Indole-3-acetamide

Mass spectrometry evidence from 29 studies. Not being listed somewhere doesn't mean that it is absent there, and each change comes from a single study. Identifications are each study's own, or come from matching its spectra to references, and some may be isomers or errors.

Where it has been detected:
* urine (Homo sapiens) [4 studies]
* feces (Mus musculus) [4 studies]
* blood serum (Mus musculus) [3 studies]
* blood serum (Homo sapiens) [2 studies]
* blood plasma (Homo sapiens) [2 studies]
* cecal contents (Mus musculus) [2 studies]
* fruit (Eriobotrya japonica) [1 study]
* pancreas (Homo sapiens) [1 study]
* A549 cells (Homo sapiens with Rickettsia parkeri) [1 study]
* amniotic fluid (Homo sapiens) [1 study]
* feces (Homo sapiens) [1 study]
* feces (Mus musculus with Bacteroides acidifaciens) [1 study]
* feces (Mus musculus with Clostridia) [1 study]
* feces (Mus musculus with Escherichia coli) [1 study]
* liver (Mus musculus) [1 study]
* blood plasma (Mus musculus) [1 study]
* extensor digitorum longus muscle (Mus musculus) [1 study]
* soleus muscle (Mus musculus) [1 study]
* CD8+ T cells (Mus musculus) [1 study]
* blood plasma (Rattus norvegicus) [1 study]
* open ocean surface seawater (microbial community) [1 study]
* feces (microbial community with Homo sapiens) [1 study]
* sea ice (microbial community) [1 study]
* seawater (microbial community) [1 study]

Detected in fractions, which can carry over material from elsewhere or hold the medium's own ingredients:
* cultured cells, culture medium (Veillonella parvula) [1 study]

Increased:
* Rickettsia parkeri infection (4 days) vs mock-infected — human A549 cells — 1.5x (n=5)
* septic shock vs ambulatory controls — plasma from adult humans — 2.1x (n=19)
* bacteremia without sepsis vs ambulatory controls — plasma from adult humans — 2.1x (n=18)
* Pgd knockout vs Pgd flox/flox control — activated splenic CD8+ T cells from mice, cultured 24 h with anti-CD3, anti-CD28 and IL-2 — 2x (n=3)
* DSS colitis (1.5% DSS for 5 days) vs control — cecal contents of C57BL/6 mice — 1.7x (n=5)
* Clostridia consortium colonization vs germ-free — feces of germ-free C57BL/6 mice — 3.2x (n=4)
* high-cellulose purified diet with 8% inulin vs low-fiber purified diet, both with anti-PD-1 — feces of female C57BL/6J mice bearing subcutaneous tumors — 2.1x (n=6)

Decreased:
* grain-based chow vs low-fiber purified diet, both with anti-PD-1 — feces of female C57BL/6J mice bearing subcutaneous tumors — 8.3x (n=6)